PC 16:1_20:4

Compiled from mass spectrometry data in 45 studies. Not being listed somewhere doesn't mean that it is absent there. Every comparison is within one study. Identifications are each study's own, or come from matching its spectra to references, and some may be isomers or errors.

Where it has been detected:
  blood plasma (Homo sapiens)  5 studies
  liver (Mus musculus)  5 studies
  heart (Mus musculus)  3 studies
  blood plasma (Mus musculus)  3 studies
  left ventricle (Homo sapiens)  2 studies
  MDA-MB-231 cells (Homo sapiens)  2 studies
  Hep3B cells (Homo sapiens)  2 studies
  basal ganglia (Mus musculus)  2 studies
  cerebellum (Mus musculus)  2 studies
  cerebral cortex (Mus musculus)  2 studies
  hippocampus (Mus musculus)  2 studies
  hypothalamus (Mus musculus)  2 studies
  medulla (Mus musculus)  2 studies
  midbrain (Mus musculus)  2 studies
  olfactory bulb (Mus musculus)  2 studies
  pons (Mus musculus)  2 studies
  thalamus (Mus musculus)  2 studies
  blood plasma (Rattus norvegicus)  2 studies
  17CM98 cells (Canis lupus familiaris)  1 study
  Abram cells (Canis lupus familiaris)  1 study
  Angus cells (Canis lupus familiaris)  1 study
  Bliley cells (Canis lupus familiaris)  1 study
  C2 cells (Canis lupus familiaris)  1 study
  CML10C2 cells (Canis lupus familiaris)  1 study
  CML6M cells (Canis lupus familiaris)  1 study
  CMT12 cells (Canis lupus familiaris)  1 study
  CMT27 cells (Canis lupus familiaris)  1 study
  CTAC cells (Canis lupus familiaris)  1 study
  Cindy-HSA cells (Canis lupus familiaris)  1 study
  D17 cells (Canis lupus familiaris)  1 study
  DH82 cells (Canis lupus familiaris)  1 study
  Den-HSA cells (Canis lupus familiaris)  1 study
  Gracie cells (Canis lupus familiaris)  1 study
  HMPOS cells (Canis lupus familiaris)  1 study
  Kinsey cells (Canis lupus familiaris)  1 study
  Moresco cells (Canis lupus familiaris)  1 study
  Nike cells (Canis lupus familiaris)  1 study
  OS24 cells (Canis lupus familiaris)  1 study
  OSA8 cells (Canis lupus familiaris)  1 study
  PARKS cells (Canis lupus familiaris)  1 study
  SB cells (Canis lupus familiaris)  1 study
  STSA-1 cells (Canis lupus familiaris)  1 study
  Tyler1 cells (Canis lupus familiaris)  1 study
  Tyler2 cells (Canis lupus familiaris)  1 study
  Yamane cells (Canis lupus familiaris)  1 study
  HEK293 cells (Homo sapiens)  1 study
  tongue (Homo sapiens)  1 study
  subcutaneous adipose tissue (Homo sapiens)  1 study
  visceral adipose tissue (Homo sapiens)  1 study
  HCT116 spheroids (Homo sapiens)  1 study
  HT-29 spheroids (Homo sapiens)  1 study
  aortic valve (Homo sapiens)  1 study
  U2OS cells (Homo sapiens)  1 study
  PANC-1 cells (Homo sapiens)  1 study
  MIA PaCa-2 cells (Homo sapiens)  1 study
  dorsolateral prefrontal cortex (Homo sapiens)  1 study
  HT-1080 cells (Homo sapiens)  1 study
  white adipose tissue (Homo sapiens)  1 study
  blood serum (Mus musculus)  1 study
  white adipose tissue (Mus musculus)  1 study
  skeletal muscle (Mus musculus)  1 study
  skin (Mus musculus)  1 study
  retina (Mus musculus)  1 study
  embryonic fibroblasts (Mus musculus)  1 study
  KPC cells (Mus musculus)  1 study
  heart ventricle (Mus musculus)  1 study
  liver tumor (Mus musculus)  1 study
  brain (Mus musculus)  1 study
  blood serum (Rattus norvegicus)  1 study
  gastrocnemius muscle (Rattus norvegicus)  1 study
  heart (Rattus norvegicus)  1 study
  kidney (Rattus norvegicus)  1 study
  lung (Rattus norvegicus)  1 study
  liver (Rattus norvegicus)  1 study
  brown adipose tissue (Rattus norvegicus)  1 study
  optic tectum (Xenopus laevis)  1 study

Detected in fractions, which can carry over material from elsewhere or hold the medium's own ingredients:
  skeletal muscle, mitochondria (Homo sapiens)  1 study
  skeletal muscle, mitochondria (Mus musculus)  1 study
  blood plasma, lipoprotein fractions (Mus musculus)  1 study
  kidney cortex, mitochondria (Rattus norvegicus)  1 study

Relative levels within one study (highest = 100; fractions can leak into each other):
  Mus musculus: olfactory bulb 100, hippocampus 41, cerebral cortex 30, basal ganglia 29, down to medulla 16

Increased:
  human HCT 116 colorectal cancer spheroids | cerulenin (IC50, 48 h) vs control | 2× (n=5)
  tongue epithelial tissue of oral cancer patients | oral squamous cell carcinoma vs healthy contralateral tongue tissue | 2× (n=10)

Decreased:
  blood plasma of adult male FVB/N mice | swim training (4 weeks) vs non-swimming | 1.5× (n=6)
  blood plasma of rats fed a low-fat control diet | after meal vs before meal, control low-fat diet | 1.8× (n=10)
  blood plasma of rats fed a high-fat diet vs blood plasma of rats fed a low-fat control diet | high-fat diet vs low-fat control diet, before meal | 5× (n=10)
  blood plasma of rats fed a high-fat diet vs blood plasma of rats fed a low-fat control diet | high-fat diet vs low-fat control diet, after meal | 2.9× (n=10)
  blood plasma of 26-week-old female mice | alkylglycerol diet vs standard chow, in dilated cardiomyopathy | 1.5× (n=7)
  blood plasma of 26-week-old female mice | alkylglycerol diet vs standard chow, in non-transgenic mice | 1.7× (n=11)
  blood plasma of 26-week-old male mice | alkylglycerol diet vs standard chow, in dilated cardiomyopathy | 1.7× (n=8)
  blood plasma of adult male FVB/NJ mice | streptozotocin-induced diabetes (16 weeks) vs non-diabetic vehicle | 3.3× (n=6)
  human Hep3B cells expressing PNPLA3(I148M) | oleic acid (24 h) vs basal medium, in PNPLA3(I148M) cells | 1.7× (n=12)
  liver of 6-week-old male C57BL/6J mice | Scd1-defective (Scd1 ab-2J) vs wild type | 13× (n=5)
  hind leg skeletal muscle of 6-week-old male C57BL/6J mice | Scd1-defective (Scd1 ab-2J) vs wild type | 9.3× (n=5)
  skin of 6-week-old male C57BL/6J mice | Scd1-defective (Scd1 ab-2J) vs wild type | 5.4× (n=5)
  white abdominal fat of 6-week-old male C57BL/6J mice | Scd1-defective (Scd1 ab-2J) vs wild type | 7.9× (n=5)

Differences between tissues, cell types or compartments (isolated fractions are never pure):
  brain regions of 92-week-old wild-type C57BL/6N mice | cerebellum vs cerebral cortex | 2.1× lower (n=16)
  brain regions of 92-week-old wild-type C57BL/6N mice | olfactory bulb vs cerebral cortex | 3.1× higher (n=15)